Liver lipids in adult mouse offspring of obese versus lean mothers, both kept on control diet

Mothers were fed a high-fat or a control diet, and their male offspring were raised on control diet after weaning; livers were collected in adulthood after PBS perfusion and analysed by shotgun lipidomics. This design tests whether maternal obesity during gestation programmes the offspring liver, which the study attributes to altered development of Kupffer cells, the liver's resident macrophages. The mice carry floxed Hif1a alleles without Cre and are the wild-type arm.

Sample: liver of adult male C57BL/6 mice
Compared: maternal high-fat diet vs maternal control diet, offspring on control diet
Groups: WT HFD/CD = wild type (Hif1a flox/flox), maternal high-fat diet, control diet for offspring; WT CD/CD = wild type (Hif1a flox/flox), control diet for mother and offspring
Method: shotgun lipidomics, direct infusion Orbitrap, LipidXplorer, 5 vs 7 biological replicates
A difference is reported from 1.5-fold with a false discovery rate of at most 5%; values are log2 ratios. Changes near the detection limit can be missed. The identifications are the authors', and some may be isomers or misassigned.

Of 366 compounds compared, 69 were higher and none lower in “WT HFD/CD” than in “WT CD/CD”.

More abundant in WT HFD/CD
compound	log2 fold change	replicates agreeing
TG 58:10	+3.1	5/5
TG 58:6	+3.1	5/5
TG 58:8	+3.1	5/5
TG 58:9	+3.1	5/5
TG 58:7	+3.1	5/5
TG 58:5	+3.0	5/5
TG 56:5	+3.0	5/5
TG 56:6	+3.0	5/5
TG 56:7	+3.0	5/5
TG 56:10	+3.0	5/5
TG 58:11	+3.0	5/5
TG 57:2	+3.0	3/3
TG 56:8	+2.9	5/5
TG 56:9	+2.9	5/5
TG 56:4	+2.8	5/5
TG 50:6	+2.8	5/5
TG 47:3	+2.8	4/4
TG 56:3	+2.7	5/5
TG 54:9	+2.7	5/5
TG 58:4	+2.7	5/5
TG 52:7	+2.7	5/5
TG 54:3	+2.6	5/5
TG 54:8	+2.6	5/5
TG 54:6	+2.6	5/5
TG 47:0	+2.5	5/5
TG 54:7	+2.5	5/5
TG 58:3	+2.5	5/5
TG 54:2	+2.4	5/5
TG 49:1	+2.4	5/5
TG 52:6	+2.4	5/5
TG 50:5	+2.4	5/5
TG 54:4	+2.3	5/5
SM 28:3;O2	+2.3	5/5
TG 52:5	+2.3	5/5
TG 54:5	+2.3	5/5
TG 53:3	+2.3	5/5
TG 52:3	+2.3	5/5
TG 47:2	+2.2	5/5
TG 50:1	+2.2	5/5
TG 51:4	+2.2	4/4
TG 52:2	+2.2	5/5
TG 53:2	+2.2	5/5
TG 47:1	+2.2	5/5
TG 51:1	+2.1	5/5
TG 49:3	+2.1	5/5
TG 50:2	+2.1	5/5
TG 49:2	+2.1	5/5
TG 48:3	+2.1	5/5
TG 56:2	+2.1	5/5
TG 52:4	+2.0	5/5
TG 48:1	+2.0	5/5
TG 53:4	+2.0	5/5
TG 48:0	+2.0	5/5
TG 51:2	+2.0	5/5
TG 46:2	+2.0	5/5
TG 50:4	+2.0	5/5
TG 58:2	+1.9	4/5
TG 48:2	+1.9	5/5
PA 36:2	+1.9	2/2
CE 18:0	+1.8	5/5
TG 53:7	+1.8	5/5
TG 50:3	+1.7	5/5
CE 20:1	+1.6	5/5
TG 51:3	+1.6	5/5
SM 18:1;O2/18:1	+1.0	5/5
PS 36:0	+1.0	4/4
SM 18:1;O2/18:0	+0.9	5/5
PS 40:3	+0.9	4/4
PS 38:1	+0.8	4/4

Nearly every increase is a triacylglycerol, led by long polyunsaturated species with 56 to 58 carbons and five to eleven double bonds, consistent with fat accumulating in the liver. Values are mol% of identified lipids, so changes are in share of total lipid, not absolute amounts. Offspring from the same mother can share effects, so litter may contribute to the spread between animals.